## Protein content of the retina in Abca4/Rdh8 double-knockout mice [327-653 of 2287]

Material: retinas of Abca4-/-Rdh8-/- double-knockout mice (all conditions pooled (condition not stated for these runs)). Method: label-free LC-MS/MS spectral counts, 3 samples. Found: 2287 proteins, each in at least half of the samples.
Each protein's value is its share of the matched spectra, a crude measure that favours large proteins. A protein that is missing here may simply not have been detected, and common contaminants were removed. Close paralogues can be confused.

• Cul5, Cullin-5 [Q9D5V5]  760 ppm
• Cadm1, Cell adhesion molecule 1 [Q8R5M8]  760 ppm
• Ndrg2, Protein NDRG2 [Q9QYG0]  750 ppm
• Slc1a3, Excitatory amino acid transporter 1 [P56564]  750 ppm
• Ssb, Lupus La protein homolog [P32067]  750 ppm
• Gars1, Glycine--tRNA ligase [Q9CZD3]  750 ppm
• Ldhb, L-lactate dehydrogenase B chain [P16125]  750 ppm
• Sh3gl2, Endophilin-A1 [Q62420]  750 ppm
• Fam98b, Protein FAM98B [Q80VD1]  750 ppm
• Supt5h, Transcription elongation factor SPT5 [O55201]  730 ppm
• Rgs9, Regulator of G-protein signaling 9 [O54828]  730 ppm
• Pgm2l1, Glucose 1,6-bisphosphate synthase [Q8CAA7]  730 ppm
• Capza2, F-actin-capping protein subunit alpha-2 [P47754]  730 ppm
• Gmps, GMP synthase [glutamine-hydrolyzing] [Q3THK7]  730 ppm
• Acsl3, Fatty acid CoA ligase Acsl3 [Q9CZW4]  730 ppm
• Smarca5, SWI/SNF-related matrix-associated actin-dependent regulator of chromatin subfamily A member 5 [Q91ZW3]  730 ppm
• Sfpq, Splicing factor, proline- and glutamine-rich [Q8VIJ6]  730 ppm
• Rhot2, Mitochondrial Rho GTPase 2 [Q8JZN7]  730 ppm
• Ndufa10, NADH dehydrogenase [ubiquinone] 1 alpha subcomplex subunit 10, mitochondrial [Q99LC3]  730 ppm
• Slc25a3, Solute carrier family 25 member 3 [Q8VEM8]  730 ppm
• Dync1i2, Cytoplasmic dynein 1 intermediate chain 2 [O88487]  730 ppm
• Camkv, CaM kinase-like vesicle-associated protein [Q3UHL1]  720 ppm
• Sec31a, Protein transport protein Sec31A [Q3UPL0]  710 ppm
• Hyou1, Hypoxia up-regulated protein 1 [Q9JKR6]  710 ppm
• Fh, Fumarate hydratase, mitochondrial [P97807]  710 ppm
• Hnrnpul1, Heterogeneous nuclear ribonucleoprotein U-like protein 1 [Q8VDM6]  710 ppm
• Uggt1, UDP-glucose:glycoprotein glucosyltransferase 1 [Q6P5E4]  710 ppm
• Nrcam, Neuronal cell adhesion molecule [Q810U4]  710 ppm
• Lancl2, LanC-like protein 2 [Q9JJK2]  710 ppm
• Acsl1, Long-chain-fatty-acid--CoA ligase 1 [P41216]  710 ppm
• Ndufa9, NADH dehydrogenase [ubiquinone] 1 alpha subcomplex subunit 9, mitochondrial [Q9DC69]  710 ppm
• Crym, Ketimine reductase mu-crystallin [O54983]  710 ppm
• Pdha1, Pyruvate dehydrogenase E1 component subunit alpha, somatic form, mitochondrial [P35486]  710 ppm
• Dstn, Destrin [Q9R0P5]  710 ppm
• Dlg2, Disks large homolog 2 [Q91XM9]  710 ppm
• Usp9x, Ubiquitin carboxyl-terminal hydrolase 9X [P70398]  710 ppm
• Hmgb2, High mobility group protein B2 [P30681]  710 ppm
• Thop1, Thimet oligopeptidase [Q8C1A5]  700 ppm
• Cntn1, Contactin-1 [P12960]  700 ppm
• Hcfc1, Host cell factor 1 [Q61191]  700 ppm
• Thrap3, Thyroid hormone receptor-associated protein 3 [Q569Z6]  700 ppm
• Kpna2, Importin subunit alpha-1 [P52293]  700 ppm
• Apex1, DNA repair nuclease/redox regulator APEX1 [P28352]  700 ppm
• Ranbp3, Ran-binding protein 3 [Q9CT10]  700 ppm
• Puf60, Poly(U)-binding-splicing factor PUF60 [Q3UEB3]  700 ppm
• Tcea1, Transcription elongation factor A protein 1 [P10711]  700 ppm
• Sae1, SUMO-activating enzyme subunit 1 [Q9R1T2]  700 ppm
• Ranbp2, E3 SUMO-protein ligase RanBP2 [Q9ERU9]  700 ppm
• Farsb, Phenylalanine--tRNA ligase beta subunit [Q9WUA2]  700 ppm
• Atp1b2, Sodium/potassium-transporting ATPase subunit beta-2 [P14231]  700 ppm
• Sarm1, NAD(+) hydrolase SARM1 [Q6PDS3]  700 ppm
• Cadm2, Cell adhesion molecule 2 [Q8BLQ9]  700 ppm
• Ppid, Peptidyl-prolyl cis-trans isomerase D [Q9CR16]  680 ppm
• Taldo1, Transaldolase [Q93092]  680 ppm
• Actr3, Actin-related protein 3 [Q99JY9]  680 ppm
• Safb, Scaffold attachment factor B1 [D3YXK2]  680 ppm
• Hnrnpf, Heterogeneous nuclear ribonucleoprotein F [Q9Z2X1]  680 ppm
• Psmd5, 26S proteasome non-ATPase regulatory subunit 5 [Q8BJY1]  680 ppm
• Hprt1, Hypoxanthine-guanine phosphoribosyltransferase [P00493]  680 ppm
• Gucy1a1, Guanylate cyclase soluble subunit alpha-1 [Q9ERL9]  680 ppm
• Zfr, Zinc finger RNA-binding protein [O88532]  680 ppm
• Rps3, Small ribosomal subunit protein uS3 [P62908]  680 ppm
• Arcn1, Coatomer subunit delta [Q5XJY5]  680 ppm
• Apeh, Acylamino-acid-releasing enzyme [Q8R146]  680 ppm
• Ckap5, Cytoskeleton-associated protein 5 [A2AGT5]  680 ppm
• Pcbp3, Poly(rC)-binding protein 3 [P57722]  680 ppm
• Dctn2, Dynactin subunit 2 [Q99KJ8]  680 ppm
• Wdr7, WD repeat-containing protein 7 [Q920I9]  680 ppm
• Pgd, 6-phosphogluconate dehydrogenase, decarboxylating [Q9DCD0]  680 ppm
• Ank3, Ankyrin-3 [G5E8K5]  680 ppm
• Ndrg3, Protein NDRG3 [Q9QYF9]  670 ppm
• Atp5po, ATP synthase peripheral stalk subunit OSCP, mitochondrial [Q9DB20]  670 ppm
• Spr, Sepiapterin reductase [Q64105]  670 ppm
• Fhl1, Four and a half LIM domains protein 1 [P97447]  670 ppm
• Ephx2, Bifunctional epoxide hydrolase 2 [P34914]  670 ppm
• Calb1, Calbindin [P12658]  670 ppm
• Snd1, Staphylococcal nuclease domain-containing protein 1 [Q78PY7]  670 ppm
• Mpp4, MAGUK p55 subfamily member 4 [Q6P7F1]  650 ppm
• Tnfaip3, Tumor necrosis factor alpha-induced protein 3 [Q60769]  650 ppm
• Ddx46, Probable ATP-dependent RNA helicase DDX46 [Q569Z5]  650 ppm
• Actn1, Alpha-actinin-1 [Q7TPR4]  650 ppm
• Atp6v1c1, V-type proton ATPase subunit C 1 [Q9Z1G3]  650 ppm
• Ckap4, Cytoskeleton-associated protein 4 [Q8BMK4]  650 ppm
• Dnpep, Aspartyl aminopeptidase [Q9Z2W0]  650 ppm
• Psmd6, 26S proteasome non-ATPase regulatory subunit 6 [Q99JI4]  650 ppm
• Aldh9a1, 4-trimethylaminobutyraldehyde dehydrogenase [Q9JLJ2]  650 ppm
• Mecp2, Methyl-CpG-binding protein 2 [Q9Z2D6]  650 ppm
• Mars1, Methionine--tRNA ligase, cytoplasmic [Q68FL6]  650 ppm
• Dync1li1, Cytoplasmic dynein 1 light intermediate chain 1 [Q8R1Q8]  650 ppm
• Rom1, Rod outer segment membrane protein 1 [P32958]  650 ppm
• Gngt1, Guanine nucleotide-binding protein G(T) subunit gamma-T1 [Q61012]  650 ppm
• Shmt2, Serine hydroxymethyltransferase, mitochondrial [Q9CZN7]  650 ppm
• Pdcd6ip, Programmed cell death 6-interacting protein [Q9WU78]  650 ppm
• Tjp1, Tight junction protein 1 [P39447]  650 ppm
• Psmd11, 26S proteasome non-ATPase regulatory subunit 11 [Q8BG32]  650 ppm
• Gnai2, Guanine nucleotide-binding protein G(i) subunit alpha-2 [P08752]  650 ppm
• Nap1l1, Nucleosome assembly protein 1-like 1 [P28656]  650 ppm
• Atic, Bifunctional purine biosynthesis protein ATIC [Q9CWJ9]  650 ppm
• Qdpr, Dihydropteridine reductase [Q8BVI4]  650 ppm
• Rbm14, RNA-binding protein 14 [Q8C2Q3]  650 ppm
• Eif4a3, Eukaryotic initiation factor 4A-III [Q91VC3]  650 ppm
• Phb1, Prohibitin 1 [P67778]  650 ppm
• Uchl1, Ubiquitin carboxyl-terminal hydrolase isozyme L1 [Q9R0P9]  650 ppm
• Cplx3, Complexin-3 [Q8R1B5]  650 ppm
• Gnaz, Guanine nucleotide-binding protein G(z) subunit alpha [O70443]  650 ppm
• Trim2, Tripartite motif-containing protein 2 [Q9ESN6]  640 ppm
• Ddx19a, ATP-dependent RNA helicase DDX19A [Q61655]  640 ppm
• Phyhipl, Phytanoyl-CoA hydroxylase-interacting protein-like [Q8BGT8]  640 ppm
• Eif2s3x, Eukaryotic translation initiation factor 2 subunit 3, X-linked [Q9Z0N1]  630 ppm
• Elavl1, ELAV-like protein 1 [P70372]  630 ppm
• Rdh12, Retinol dehydrogenase 12 [Q8BYK4]  630 ppm
• Unc119, Protein unc-119 homolog A [Q9Z2R6]  630 ppm
• Aldh7a1, Alpha-aminoadipic semialdehyde dehydrogenase [Q9DBF1]  630 ppm
• Asrgl1, Isoaspartyl peptidase/L-asparaginase [Q8C0M9]  630 ppm
• Impdh2, Inosine-5'-monophosphate dehydrogenase 2 [P24547]  630 ppm
• Cmas, N-acylneuraminate cytidylyltransferase [Q99KK2]  630 ppm
• As3mt, Arsenite methyltransferase [Q91WU5]  630 ppm
• Prkar2a, cAMP-dependent protein kinase type II-alpha regulatory subunit [P12367]  630 ppm
• Acad9, Complex I assembly factor ACAD9, mitochondrial [Q8JZN5]  630 ppm
• Msi1, RNA-binding protein Musashi homolog 1 [Q61474]  630 ppm
• Rab3c, Ras-related protein Rab-3C [P62823]  630 ppm
• Aco1, Cytoplasmic aconitate hydratase [P28271]  630 ppm
• Hadha, Trifunctional enzyme subunit alpha, mitochondrial [Q8BMS1]  630 ppm
• Prph2, Peripherin-2 [P15499]  630 ppm
• Marcks, Myristoylated alanine-rich C-kinase substrate [P26645]  630 ppm
• Srrt, Serrate RNA effector molecule homolog [Q99MR6]  620 ppm
• Rhot1, Mitochondrial Rho GTPase 1 [Q8BG51]  620 ppm
• Api5, Apoptosis inhibitor 5 [O35841]  620 ppm
• Erlin2, Erlin-2 [Q8BFZ9]  620 ppm
• Rbm39, RNA-binding protein 39 [Q8VH51]  620 ppm
• Slc25a11, Mitochondrial 2-oxoglutarate/malate carrier protein [Q9CR62]  620 ppm
• Prkcsh, Glucosidase 2 subunit beta [O08795]  620 ppm
• Tsnax, Translin-associated protein X [Q9QZE7]  620 ppm
• Pafah1b1, Platelet-activating factor acetylhydrolase IB subunit beta [P63005]  620 ppm
• Cdc5l, Cell division cycle 5-like protein [Q6A068]  600 ppm
• Eif3a, Eukaryotic translation initiation factor 3 subunit A [P23116]  600 ppm
• Agpat3, 1-acyl-sn-glycerol-3-phosphate acyltransferase gamma [Q9D517]  600 ppm
• Rcc2, Protein RCC2 [Q8BK67]  600 ppm
• Ppm1a, Protein phosphatase 1A [P49443]  600 ppm
• Septin11, Septin-11 [Q8C1B7]  600 ppm
• Hibadh, 3-hydroxyisobutyrate dehydrogenase, mitochondrial [Q99L13]  600 ppm
• Ncbp1, Nuclear cap-binding protein subunit 1 [Q3UYV9]  600 ppm
• Rph3a, Rabphilin-3A [P47708]  600 ppm
• Hnrnpc, Heterogeneous nuclear ribonucleoproteins C1/C2 [Q9Z204]  600 ppm
• Atp5pb, ATP synthase peripheral stalk subunit b, mitochondrial [Q9CQQ7]  600 ppm
• Sv2a, Synaptic vesicle glycoprotein 2A [Q9JIS5]  600 ppm
• Cplx4, Complexin-4 [Q80WM3]  600 ppm
• Pacsin2, Protein kinase C and casein kinase substrate in neurons protein 2 [Q9WVE8]  600 ppm
• Sptb, Spectrin beta chain, erythrocytic [P15508]  600 ppm
• Nptn, Neuroplastin [P97300]  600 ppm
• Nudc, Nuclear migration protein nudC [O35685]  600 ppm
• Acat1, Acetyl-CoA acetyltransferase, mitochondrial [Q8QZT1]  600 ppm
• Gsr, Glutathione reductase, mitochondrial [P47791]  600 ppm
• Mapk1, Mitogen-activated protein kinase 1 [P63085]  600 ppm
• Rpl4, Large ribosomal subunit protein uL4 [Q9D8E6]  590 ppm
• St13, Hsc70-interacting protein [Q99L47]  590 ppm
• Ddx42, ATP-dependent RNA helicase DDX42 [Q810A7]  590 ppm
• Nadk2, NAD kinase 2, mitochondrial [Q8C5H8]  590 ppm
• Pitpna, Phosphatidylinositol transfer protein alpha isoform [P53810]  590 ppm
• Psmd13, 26S proteasome non-ATPase regulatory subunit 13 [Q9WVJ2]  590 ppm
• Kiaa0513, Uncharacterized protein KIAA0513 [Q8R0A7]  590 ppm
• Vdac3, Non-selective voltage-gated ion channel VDAC3 [Q60931]  590 ppm
• RTRAF, RNA transcription, translation and transport factor protein [Q9CQE8]  590 ppm
• Nsfl1c, NSFL1 cofactor p47 [Q9CZ44]  590 ppm
• Rap1gds1, Rap1 GTPase-GDP dissociation stimulator 1 [E9Q912]  590 ppm
• Ppme1, Protein phosphatase methylesterase 1 [Q8BVQ5]  590 ppm
• Pdxp, Chronophin [P60487]  590 ppm
• Psma6, Proteasome subunit alpha type-6 [Q9QUM9]  590 ppm
• Prkaca, cAMP-dependent protein kinase catalytic subunit alpha [P05132]  590 ppm
• Gucy2f, Retinal guanylyl cyclase 2 [Q5SDA5]  590 ppm
• Eps15l1, Epidermal growth factor receptor substrate 15-like 1 [Q60902]  590 ppm
• Cnga1, Cyclic nucleotide-gated channel alpha-1 [P29974]  590 ppm
• Kcnb1, Potassium voltage-gated channel subfamily B member 1 [Q03717]  570 ppm
• Tulp1, Tubby-related protein 1 [Q9Z273]  570 ppm
• Ubqln2, Ubiquilin-2 [Q9QZM0]  570 ppm
• Psmd3, 26S proteasome non-ATPase regulatory subunit 3 [P14685]  570 ppm
• Etfb, Electron transfer flavoprotein subunit beta [Q9DCW4]  570 ppm
• Tceal5, Transcription elongation factor A protein-like 5 [Q8CCT4]  570 ppm
• Rps3a, Small ribosomal subunit protein eS1 [P97351]  570 ppm
• Casz1, Zinc finger protein castor homolog 1 [Q9CWL2]  570 ppm
• Tardbp, TAR DNA-binding protein 43 [Q921F2]  570 ppm
• Ipo7, Importin-7 [Q9EPL8]  570 ppm
• Auh, Methylglutaconyl-CoA hydratase, mitochondrial [Q9JLZ3]  570 ppm
• RO60, RNA-binding protein Ro60 [O08848]  570 ppm
• Srrm2, Serine/arginine repetitive matrix protein 2 [Q8BTI8]  570 ppm
• Dnajc6, Auxilin [Q80TZ3]  570 ppm
• Cycs, Cytochrome c, somatic [P62897]  570 ppm
• Rbmxl1, RNA binding motif protein, X-linked-like-1 [Q91VM5]  570 ppm
• Idh3g, Isocitrate dehydrogenase [NAD] subunit gamma 1, mitochondrial [P70404]  570 ppm
• Akr1a1, Aldo-keto reductase family 1 member A1 [Q9JII6]  570 ppm
• Gucy1b1, Guanylate cyclase soluble subunit beta-1 [O54865]  570 ppm
• G3bp2, Ras GTPase-activating protein-binding protein 2 [P97379]  570 ppm
• Rpl3, Large ribosomal subunit protein uL3 [P27659]  570 ppm
• Rcn2, Reticulocalbin-2 [Q8BP92]  570 ppm
• Psmb5, Proteasome subunit beta type-5 [O55234]  570 ppm
• Ddx23, Probable ATP-dependent RNA helicase DDX23 [D3Z0M9]  560 ppm
• Septin8, Septin-8 [Q8CHH9]  560 ppm
• Acaa2, 3-ketoacyl-CoA thiolase, mitochondrial [Q8BWT1]  560 ppm
• Psat1, Phosphoserine aminotransferase [Q99K85]  560 ppm
• Atp5f1c, ATP synthase F(1) complex subunit gamma, mitochondrial [Q91VR2]  560 ppm
• Psma1, Proteasome subunit alpha type-1 [Q9R1P4]  560 ppm
• Gpm6a, Neuronal membrane glycoprotein M6-a [P35802]  560 ppm
• Ctsd, Cathepsin D [P18242]  560 ppm
• Anxa1, Annexin A1 [P10107]  560 ppm
• Gstp1, Glutathione S-transferase P 1 [P19157]  560 ppm
• Slc25a22, Mitochondrial glutamate carrier 1 [Q9D6M3]  560 ppm
• Sart3, Spliceosome associated factor 3, U4/U6 recycling protein [Q9JLI8]  560 ppm
• Aipl1, Aryl-hydrocarbon-interacting protein-like 1 [Q924K1]  560 ppm
• Aldh1l1, Cytosolic 10-formyltetrahydrofolate dehydrogenase [Q8R0Y6]  560 ppm
• Rufy3, Protein RUFY3 [Q9D394]  560 ppm
• Prdx5, Peroxiredoxin-5, mitochondrial [P99029]  560 ppm
• Aldh5a1, Succinate-semialdehyde dehydrogenase, mitochondrial [Q8BWF0]  550 ppm
• Rtn1, Reticulon-1 [Q8K0T0]  550 ppm
• Idh2, Isocitrate dehydrogenase [NADP], mitochondrial [P54071]  550 ppm
• Cdkn2aip, CDKN2A-interacting protein [Q8BI72]  550 ppm
• Iars1, Isoleucine--tRNA ligase, cytoplasmic [Q8BU30]  550 ppm
• Pde6c, Cone cGMP-specific 3',5'-cyclic phosphodiesterase subunit alpha' [Q91ZQ1]  550 ppm
• Slc1a2, Excitatory amino acid transporter 2 [P43006]  550 ppm
• Hnrnpa0, Heterogeneous nuclear ribonucleoprotein A0 [Q9CX86]  540 ppm
• Ywhah, 14-3-3 protein eta [P68510]  540 ppm
• Hmgn5, High mobility group nucleosome-binding domain-containing protein 5 [Q9JL35]  540 ppm
• Etfa, Electron transfer flavoprotein subunit alpha, mitochondrial [Q99LC5]  540 ppm
• Stam, Signal transducing adapter molecule 1 [P70297]  540 ppm
• Alg2, Alpha-1,3/1,6-mannosyltransferase ALG2 [Q9DBE8]  540 ppm
• Hsph1, Heat shock protein 105 kDa [Q61699]  540 ppm
• Dbn1, Drebrin [Q9QXS6]  540 ppm
• Slc4a10, Sodium-driven chloride bicarbonate exchanger [Q5DTL9]  540 ppm
• Cryz, Quinone oxidoreductase [P47199]  540 ppm
• Srp72, Signal recognition particle subunit SRP72 [F8VQC1]  540 ppm
• Atp6v0d1, V-type proton ATPase subunit d 1 [P51863]  540 ppm
• Cpt1a, Carnitine O-palmitoyltransferase 1, liver isoform [P97742]  540 ppm
• Otub1, Ubiquitin thioesterase OTUB1 [Q7TQI3]  540 ppm
• Ak1, Adenylate kinase isoenzyme 1 [Q9R0Y5]  540 ppm
• Ass1, Argininosuccinate synthase [P16460]  540 ppm
• Akr1b1, Aldo-keto reductase family 1 member B1 [P45376]  540 ppm
• Esd, S-formylglutathione hydrolase [Q9R0P3]  540 ppm
• Vcl, Vinculin [Q64727]  520 ppm
• Acadm, Medium-chain specific acyl-CoA dehydrogenase, mitochondrial [P45952]  520 ppm
• Acaa1a, 3-ketoacyl-CoA thiolase A, peroxisomal [Q921H8]  520 ppm
• Tagln3, Transgelin-3 [Q9R1Q8]  520 ppm
• Cyb5r1, NADH-cytochrome b5 reductase 1 [Q9DB73]  520 ppm
• Atp1a2, Sodium/potassium-transporting ATPase subunit alpha-2 [Q6PIE5]  520 ppm
• Dlst, Dihydrolipoyllysine-residue succinyltransferase component of 2-oxoglutarate dehydrogenase complex, mitochondrial [Q9D2G2]  520 ppm
• Nedd4, E3 ubiquitin-protein ligase NEDD4 [P46935]  520 ppm
• Sfxn5, Sideroflexin-5 [Q925N0]  520 ppm
• Myg1, MYG1 exonuclease [Q9JK81]  520 ppm
• Epm2aip1, EPM2A-interacting protein 1 [Q8VEH5]  520 ppm
• Eif2s1, Eukaryotic translation initiation factor 2 subunit 1 [Q6ZWX6]  520 ppm
• Lbhd1, LBH domain containing 1 [A0A087WPA0]  520 ppm
• Atp1b1, Sodium/potassium-transporting ATPase subunit beta-1 [P14094]  520 ppm
• Bdh1, D-beta-hydroxybutyrate dehydrogenase, mitochondrial [Q80XN0]  520 ppm
• Htatsf1, 17S U2 SnRNP complex component HTATSF1 [Q8BGC0]  520 ppm
• Fdps, Farnesyl pyrophosphate synthase [Q920E5]  520 ppm
• Eef1d, Elongation factor 1-delta [P57776]  510 ppm
• Rad21, Double-strand-break repair protein rad21 homolog [Q61550]  510 ppm
• Ndufs3, NADH dehydrogenase [ubiquinone] iron-sulfur protein 3, mitochondrial [Q9DCT2]  510 ppm
• Oxct1, Succinyl-CoA:3-ketoacid coenzyme A transferase 1, mitochondrial [Q9D0K2]  510 ppm
• Ccar1, Cell division cycle and apoptosis regulator protein 1 [Q8CH18]  510 ppm
• Impg2, Interphotoreceptor matrix proteoglycan 2 [Q80XH2]  510 ppm
• Eci1, Enoyl-CoA delta isomerase 1, mitochondrial [P42125]  510 ppm
• Gstm1, Glutathione S-transferase Mu 1 [P10649]  510 ppm
• Psma7, Proteasome subunit alpha type-7 [Q9Z2U0]  510 ppm
• Adprs, ADP-ribosylhydrolase ARH3 [Q8CG72]  510 ppm
• FAM120A, Constitutive coactivator of PPAR-gamma-like protein 1 [Q6A0A9]  510 ppm
• Atxn10, Ataxin-10 [P28658]  510 ppm
• Rbp1, Retinol-binding protein 1 [Q00915]  510 ppm
• Dcps, m7GpppX diphosphatase [Q9DAR7]  510 ppm
• Ppp5c, Serine/threonine-protein phosphatase 5 [Q60676]  510 ppm
• Xpo5, Exportin-5 [Q924C1]  510 ppm
• Tdrd7, Tudor domain-containing protein 7 [Q8K1H1]  510 ppm
• Nme1, Nucleoside diphosphate kinase A [P15532]  510 ppm
• Snrnp40, U5 small nuclear ribonucleoprotein 40 kDa protein [Q6PE01]  510 ppm
• Ndufa8, NADH dehydrogenase [ubiquinone] 1 alpha subcomplex subunit 8 [Q9DCJ5]  510 ppm
• Uba3, NEDD8-activating enzyme E1 catalytic subunit [Q8C878]  510 ppm
• Eif3c, Eukaryotic translation initiation factor 3 subunit C [Q8R1B4]  510 ppm
• Ywhab, 14-3-3 protein beta/alpha [Q9CQV8]  510 ppm
• Adh5, Alcohol dehydrogenase class-3 [P28474]  490 ppm
• Mta2, Metastasis-associated protein MTA2 [Q9R190]  490 ppm
• Acadvl, Very long-chain specific acyl-CoA dehydrogenase, mitochondrial [P50544]  490 ppm
• Serpina3k, Serine protease inhibitor A3K [P07759]  490 ppm
• Fto, Alpha-ketoglutarate-dependent dioxygenase FTO [Q8BGW1]  490 ppm
• Mapt, Microtubule-associated protein tau [P10637]  490 ppm
• Eif2s2, Eukaryotic translation initiation factor 2 subunit 2 [Q99L45]  490 ppm
• Xpnpep1, Xaa-Pro aminopeptidase 1 [Q6P1B1]  490 ppm
• Atp6v1d, V-type proton ATPase subunit D [P57746]  490 ppm
• Ttll12, Tubulin--tyrosine ligase-like protein 12 [Q3UDE2]  490 ppm
• Ogt, UDP-N-acetylglucosamine--peptide N-acetylglucosaminyltransferase 110 kDa subunit [Q8CGY8]  490 ppm
• HNRNPDL, Heterogeneous nuclear ribonucleoprotein D-like [O14979]  490 ppm
• Mtco2, Cytochrome c oxidase subunit 2 [P00405]  490 ppm
• Blmh, Bleomycin hydrolase [Q8R016]  490 ppm
• Timm44, Mitochondrial import inner membrane translocase subunit TIM44 [O35857]  490 ppm
• Prom1, Prominin-1 [O54990]  490 ppm
• Me2, NAD-dependent malic enzyme, mitochondrial [Q99KE1]  490 ppm
• Tsn, Translin [Q62348]  490 ppm
• Suclg1, Succinate--CoA ligase [ADP/GDP-forming] subunit alpha, mitochondrial [Q9WUM5]  490 ppm
• Tpp2, Tripeptidyl-peptidase 2 [Q64514]  490 ppm
• Psmb4, Proteasome subunit beta type-4 [P99026]  490 ppm
• Parp1, Poly [ADP-ribose] polymerase 1 [P11103]  480 ppm
• Ddx6, Probable ATP-dependent RNA helicase DDX6 [P54823]  480 ppm
• Sncg, Gamma-synuclein [Q9Z0F7]  480 ppm
• Kif21a, Kinesin-like protein KIF21A [Q9QXL2]  480 ppm
• Psma4, Proteasome subunit alpha type-4 [Q9R1P0]  480 ppm
• Cyp2d22, Cytochrome P450 [Q91W87]  480 ppm
• Pfn1, Profilin-1 [P62962]  480 ppm
• Klc1, Kinesin light chain 1 [O88447]  480 ppm
• Lars1, Leucine--tRNA ligase, cytoplasmic [Q8BMJ2]  480 ppm
• Aifm1, Apoptosis-inducing factor 1, mitochondrial [Q9Z0X1]  480 ppm
• Iqsec3, IQ motif and SEC7 domain-containing protein 3 [Q3TES0]  480 ppm
• Purb, Transcriptional regulator protein Pur-beta [O35295]  480 ppm
• Arl6, ADP-ribosylation factor-like protein 6 [O88848]  480 ppm
• Rplp0, Large ribosomal subunit protein uL10 [P14869]  480 ppm
• Qars1, Glutamine--tRNA ligase [Q8BML9]  480 ppm
• Adprh, ADP-ribosylhydrolase ARH1 [P54923]  480 ppm
• Hsd17b12, Very-long-chain 3-oxoacyl-CoA reductase [O70503]  480 ppm
• Atp6v1e1, V-type proton ATPase subunit E 1 [P50518]  480 ppm
• Pex5l, PEX5-related protein [Q8C437]  480 ppm
• Scrn2, Secernin-2 [Q8VCA8]  480 ppm
• Coro2b, Coronin-2B [Q8BH44]  480 ppm
• Hdlbp, Vigilin [Q8VDJ3]  480 ppm
• Fubp1, Far upstream element-binding protein 1 [Q91WJ8]  480 ppm
• Guca1a, Guanylyl cyclase-activating protein 1 [P43081]  480 ppm
• Psmb1, Proteasome subunit beta type-1 [O09061]  460 ppm
• Gps1, COP9 signalosome complex subunit 1 [Q99LD4]  460 ppm
• Sugt1, Protein SGT1 homolog [Q9CX34]  460 ppm
• Samm50, Sorting and assembly machinery component 50 homolog [Q8BGH2]  460 ppm
• Gstm5, Glutathione S-transferase Mu 5 [P48774]  460 ppm
• Hdgfl3, Hepatoma-derived growth factor-related protein 3 [Q9JMG7]  460 ppm